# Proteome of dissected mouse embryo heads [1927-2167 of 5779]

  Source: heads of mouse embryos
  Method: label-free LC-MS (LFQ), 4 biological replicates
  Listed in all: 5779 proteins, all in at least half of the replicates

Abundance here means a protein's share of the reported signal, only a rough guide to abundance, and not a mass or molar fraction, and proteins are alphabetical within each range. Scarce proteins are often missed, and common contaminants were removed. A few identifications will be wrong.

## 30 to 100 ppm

| Symbol | Name |
| --- | --- |
| Aatf | Protein AATF |
| Abracl | Costars family protein ABRACL |
| Adrm1 | Proteasomal ubiquitin receptor ADRM1 |
| Ak4 | Adenylate kinase 4, mitochondrial |
| Ampd2 | AMP deaminase 2 |
| Amt | Aminomethyltransferase, mitochondrial |
| Ank3 | Ankyrin-3 |
| Ap2s1 | AP-2 complex subunit sigma |
| Ap3m1 | AP-3 complex subunit mu-1 |
| Arf6 | ADP-ribosylation factor 6 |
| Arhgap35 | Rho GTPase-activating protein 35 |
| Arhgef7 | Rho guanine nucleotide exchange factor 7 |
| Arid2 | AT-rich interactive domain-containing protein 2 |
| Arid3b | AT-rich interactive domain-containing protein 3B |
| Arih1 | E3 ubiquitin-protein ligase ARIH1 |
| Arl1 | ADP-ribosylation factor-like protein 1 |
| Arl2 | ADP-ribosylation factor-like protein 2 |
| Arl6ip1 | ADP-ribosylation factor-like protein 6-interacting protein 1 |
| Arl8b | ADP-ribosylation factor-like protein 8B |
| Armc6 | Armadillo repeat-containing protein 6 |
| Ash2l | Set1/Ash2 histone methyltransferase complex subunit ASH2 |
| Asl | Argininosuccinate lyase |
| Atad2 | ATPase family AAA domain-containing protein 2 |
| Atg3 | Ubiquitin-like-conjugating enzyme ATG3 |
| Atp5f1e | ATP synthase F(1) complex subunit epsilon, mitochondrial |
| Atp5mg | ATP synthase F(0) complex subunit g, mitochondrial |
| Atp6v0d1 | V-type proton ATPase subunit d 1 |
| Atp6v1e1 | V-type proton ATPase subunit E 1 |
| Atp6v1h | V-type proton ATPase subunit H |
| Bag2 | BAG family molecular chaperone regulator 2 |
| Bin1 | Myc box-dependent-interacting protein 1 |
| Bod1l | Biorientation of chromosomes in cell division protein 1-like 1 |
| Cbl | E3 ubiquitin-protein ligase CBL |
| Ccdc25 | Coiled-coil domain-containing protein 25 |
| Ccdc47 | PAT complex subunit CCDC47 |
| Cd151 | CD151 antigen |
| Cdc123 | Translation initiation factor eIF2 assembly protein |
| Cdc34 | Ubiquitin-conjugating enzyme E2 R1 |
| Cdc42bpb | Serine/threonine-protein kinase MRCK beta |
| Cep131 | Centrosomal protein of 131 kDa |
| Cggbp1 | CGG triplet repeat-binding protein 1 |
| Champ1 | Chromosome alignment-maintaining phosphoprotein 1 |
| Chd8 | Chromodomain-helicase-DNA-binding protein 8 |
| Chek1 | Serine/threonine-protein kinase Chk1 |
| Cisd2 | CDGSH iron-sulfur domain-containing protein 2 |
| Clpp | ATP-dependent Clp protease proteolytic subunit, mitochondrial |
| Cmpk1 | UMP-CMP kinase |
| Col4a2 | Collagen alpha-2(IV) chain |
| Cpsf7 | Cleavage and polyadenylation specificity factor subunit 7 |
| Csnk1d | Casein kinase I isoform delta |
| Ctdp1 | RNA polymerase II subunit A C-terminal domain phosphatase |
| Ctsz | Cathepsin Z |
| Cttnbp2nl | CTTNBP2 N-terminal-like protein |
| Dab2 | Disabled homolog 2 |
| Dctn4 | Dynactin subunit 4 |
| Ddx10 | Probable ATP-dependent RNA helicase DDX10 |
| Ddx41 | Probable ATP-dependent RNA helicase DDX41 |
| Decr1 | 2,4-dienoyl-CoA reductase [(3E)-enoyl-CoA-producing], mitochondrial |
| Dhcr24 | Delta(24)-sterol reductase |
| Dhx38 | Pre-mRNA-splicing factor ATP-dependent RNA helicase PRP16 |
| Dhx8 | ATP-dependent RNA helicase DHX8 |
| Dip2b | Disco-interacting protein 2 homolog B |
| Dlg1 | Disks large homolog 1 |
| Dnajb6 | DnaJ homolog subfamily B member 6 |
| Dnajc11 | DnaJ homolog subfamily C member 11 |
| Dock11 | Dedicator of cytokinesis protein 11 |
| Dpy30 | Protein dpy-30 homolog |
| Dpysl4 | Dihydropyrimidinase-related protein 4 |
| Dr1 | Protein Dr1 |
| Dsp | Desmoplakin |
| Dync1li2 | Cytoplasmic dynein 1 light intermediate chain 2 |
| Eed | Polycomb protein EED |
| Eefsec | Selenocysteine-specific elongation factor |
| Ehmt2 | Histone-lysine N-methyltransferase EHMT2 |
| Emc2 | ER membrane protein complex subunit 2 |
| Emc8 | ER membrane protein complex subunit 8 |
| Exosc2 | Exosome complex component RRP4 |
| Fads1 | Acyl-CoA (8-3)-desaturase |
| Farp1 | FERM, ARHGEF and pleckstrin domain-containing protein 1 |
| Fkbp2 | Peptidyl-prolyl cis-trans isomerase FKBP2 |
| Fkbp8 | Peptidyl-prolyl cis-trans isomerase FKBP8 |
| Gabpa | GA-binding protein alpha chain |
| Gak | Cyclin-G-associated kinase |
| Gbf1 | Golgi-specific brefeldin A-resistance guanine nucleotide exchange factor 1 |
| Gcc2 | GRIP and coiled-coil domain-containing protein 2 |
| Gemin4 | Gem (Nuclear organelle) associated protein 4 |
| Gga2 | ADP-ribosylation factor-binding protein GGA2 |
| Gins4 | DNA replication complex GINS protein SLD5 |
| Golm1 | Golgi membrane protein 1 |
| Gorasp2 | Golgi reassembly-stacking protein 2 |
| Gpc4 | Glypican-4 |
| Gtf2e1 | General transcription factor IIE subunit 1 |
| Gtf2f1 | General transcription factor IIF subunit 1 |
| Gtf3c4 | General transcription factor 3C polypeptide 4 |
| Hdgfl2 | Hepatoma-derived growth factor-related protein 2 |
| Hpf1 | Histone PARylation factor 1 |
| Htatsf1 | 17S U2 SnRNP complex component HTATSF1 |
| Iars2 | Isoleucine--tRNA ligase, mitochondrial |
| Igbp1 | Immunoglobulin-binding protein 1 |
| Impdh1 | Inosine-5'-monophosphate dehydrogenase 1 |
| Ints10 | Integrator complex subunit 10 |
| Ints11 | Integrator complex subunit 11 |
| Ints9 | Integrator complex subunit 9 |
| Isy1 | Pre-mRNA-splicing factor ISY1 homolog |
| Itsn1 | Intersectin-1 |
| Iws1 | Protein IWS1 homolog |
| Kif20b | Kinesin-like protein KIF20B |
| Kif22 | Kinesin-like protein KIF22 |
| Knop1 | Lysine-rich nucleolar protein 1 |
| Kntc1 | Kinetochore-associated protein 1 |
| Lancl2 | LanC-like protein 2 |
| Lima1 | LIM domain and actin-binding protein 1 |
| Lsg1 | Large subunit GTPase 1 homolog |
| Lsm14a | Protein LSM14 homolog A |
| Lsm3 | U6 snRNA-associated Sm-like protein LSm3 |
| Lss | Lanosterol synthase |
| Lypla1 | Acyl-protein thioesterase 1 |
| Map2k2 | Dual specificity mitogen-activated protein kinase kinase 2 |
| Mapk3 | Mitogen-activated protein kinase 3 |
| Mark2 | Serine/threonine-protein kinase MARK2 |
| Memo1 | Protein MEMO1 |
| Mex3a | Mex3 RNA binding family member A |
| Mrpl1 | Large ribosomal subunit protein uL1m |
| Mrpl11 | Large ribosomal subunit protein uL11m |
| Msto1 | Protein misato homolog 1 |
| Mtch1 | Mitochondrial carrier homolog 1 |
| Nadk2 | NAD kinase 2, mitochondrial |
| Ncor1 | Nuclear receptor corepressor 1 |
| Ndufa2 | NADH dehydrogenase [ubiquinone] 1 alpha subcomplex subunit 2 |
| Ndufa6 | NADH dehydrogenase [ubiquinone] 1 alpha subcomplex subunit 6 |
| Ndufc2 | NADH dehydrogenase [ubiquinone] 1 subunit C2 |
| Nek9 | Serine/threonine-protein kinase Nek9 |
| Nemf | Ribosome quality control complex subunit NEMF |
| Ngdn | Neuroguidin |
| Nipsnap1 | Protein NipSnap homolog 1 |
| Nle1 | Notchless protein homolog 1 |
| Noc3l | Nucleolar complex protein 3 homolog |
| Nop53 | Ribosome biogenesis protein NOP53 |
| Npc2 | NPC intracellular cholesterol transporter 2 |
| Nr2f1 | COUP transcription factor 1 |
| Nsdhl | Sterol-4-alpha-carboxylate 3-dehydrogenase, decarboxylating |
| Nsmce4a | Non-structural maintenance of chromosomes element 4 |
| Nudcd3 | NudC domain-containing protein 3 |
| Nudt16l1 | Tudor-interacting repair regulator protein |
| Nup54 | Nuclear pore complex protein Nup54 |
| Nup58 | Nucleoporin p58/p45 |
| Osgep | N(6)-L-threonylcarbamoyladenine synthase |
| P3h1 | Prolyl 3-hydroxylase 1 |
| Pak1 | Serine/threonine-protein kinase PAK 1 |
| Pals2 | Protein PALS2 |
| Pcid2 | PCI domain-containing protein 2 |
| Pcnt | Pericentrin |
| Pex19 | Peroxisomal biogenesis factor 19 |
| Pex6 | Peroxisomal ATPase PEX6 |
| Pfkm | ATP-dependent 6-phosphofructokinase, muscle type |
| Pgrmc2 | Membrane-associated progesterone receptor component 2 |
| Phip | PH-interacting protein |
| Pih1d1 | PIH1 domain-containing protein 1 |
| Pitpna | Phosphatidylinositol transfer protein alpha isoform |
| Plod2 | Procollagen-lysine,2-oxoglutarate 5-dioxygenase 2 |
| Pno1 | RNA-binding protein PNO1 |
| Poglut2 | Protein O-glucosyltransferase 2 |
| Poldip2 | Polymerase delta-interacting protein 2 |
| Polr1b | DNA-directed RNA polymerase I subunit RPA2 |
| Pop1 | Processing of precursor 1, ribonuclease P/MRP family, (S. cerevisiae) |
| Ppig | Peptidyl-prolyl cis-trans isomerase G |
| Ppp1r10 | Serine/threonine-protein phosphatase 1 regulatory subunit 10 |
| Ppwd1 | Peptidylprolyl isomerase domain and WD repeat-containing protein 1 |
| Prmt3 | Protein arginine N-methyltransferase 3 |
| Prtg | Protogenin |
| Psmg2 | Proteasome assembly chaperone 2 |
| Purb | Transcriptional regulator protein Pur-beta |
| Pus1 | Pseudouridylate synthase 1 homolog |
| Pxn | Paxillin |
| Pym1 | Partner of Y14 and mago |
| Qrich1 | Transcriptional regulator QRICH1 |
| Rabep1 | Rab GTPase-binding effector protein 1 |
| Rabgap1 | Rab GTPase-activating protein 1 |
| Rabggta | Geranylgeranyl transferase type-2 subunit alpha |
| Raf1 | RAF proto-oncogene serine/threonine-protein kinase |
| Rai14 | Ankycorbin |
| Rap2c | Ras-related protein Rap-2c |
| Rcl1 | RNA 3'-terminal phosphate cyclase-like protein |
| Rcor2 | REST corepressor 2 |
| Rnf20 | E3 ubiquitin-protein ligase BRE1A |
| Rnf40 | E3 ubiquitin-protein ligase BRE1B |
| RO60 | RNA-binding protein Ro60 |
| Rock1 | Rho-associated protein kinase 1 |
| Rprd2 | Regulation of nuclear pre-mRNA domain-containing protein 2 |
| Rraga | Ras-related GTP-binding protein A |
| Rtn3 | Reticulon-3 |
| Sar1b | Small COPII coat GTPase SAR1B |
| Scaf11 | SR-related CTD-associated factor 11 |
| Scarb2 | Lysosome membrane protein 2 |
| Scpep1 | Retinoid-inducible serine carboxypeptidase |
| Sec22b | Vesicle-trafficking protein SEC22b |
| Sf3b4 | Splicing factor 3B subunit 4 |
| Sh3pxd2b | SH3 and PX domain-containing protein 2B |
| Sirt1 | NAD-dependent protein deacetylase sirtuin-1 |
| Sltm | SAFB-like transcription modulator |
| Smad2 | Mothers against decapentaplegic homolog 2 |
| Smad4 | Mothers against decapentaplegic homolog 4 |
| Smc5 | Structural maintenance of chromosomes protein 5 |
| Smyd5 | Protein-lysine N-trimethyltransferase SMYD5 |
| Soat1 | Sterol O-acyltransferase 1 |
| Spcs2 | Signal peptidase complex subunit 2 |
| Spout1 | 28S rRNA (uridine-N(3))-methyltransferase |
| Srsf11 | Serine and arginine-rich splicing factor 11 |
| Ssu72 | RNA polymerase II subunit A C-terminal domain phosphatase SSU72 |
| Stx12 | Syntaxin-12 |
| Tacc3 | Transforming acidic coiled-coil-containing protein 3 |
| Tbc1d13 | TBC1 domain family member 13 |
| Tes | Testin |
| Tfip11 | Tuftelin-interacting protein 11 |
| Thoc5 | THO complex subunit 5 homolog |
| Timm8a1 | Mitochondrial import inner membrane translocase subunit Tim8 A |
| Trir | Telomerase RNA component interacting RNase |
| Tsfm | Elongation factor Ts, mitochondrial |
| Ttc27 | Tetratricopeptide repeat protein 27 |
| Uaca | Uveal autoantigen with coiled-coil domains and ankyrin repeats |
| Ube2v1 | Ubiquitin-conjugating enzyme E2 variant 1 |
| Unc45a | Protein unc-45 homolog A |
| Urb1 | Nucleolar pre-ribosomal-associated protein 1 |
| Usp19 | Ubiquitin carboxyl-terminal hydrolase 19 |
| Usp24 | Ubiquitin carboxyl-terminal hydrolase 24 |
| Usp48 | Ubiquitin carboxyl-terminal hydrolase 48 |
| Vat1 | Synaptic vesicle membrane protein VAT-1 homolog |
| Vps26b | Vacuolar protein sorting-associated protein 26B |
| Vps36 | Vacuolar protein-sorting-associated protein 36 |
| Wapl | Wings apart-like protein homolog |
| Wdr33 | pre-mRNA 3' end processing protein WDR33 |
| Wdr4 | tRNA (guanine-N(7)-)-methyltransferase non-catalytic subunit WDR4 |
| Wdr48 | WD repeat-containing protein 48 |
| Wdr74 | WD repeat-containing protein 74 |
| Wls | Protein wntless homolog |
| Wtap | Pre-mRNA-splicing regulator WTAP |
| Xrcc1 | DNA repair protein XRCC1 |
| Zc3h18 | Zinc finger CCCH domain-containing protein 18 |
| Zc3h4 | Zinc finger CCCH domain-containing protein 4 |
| Znf622 | Cytoplasmic 60S subunit biogenesis factor ZNF622 |
| Zwint | Outer kinetochore KNL1 complex subunit ZWINT |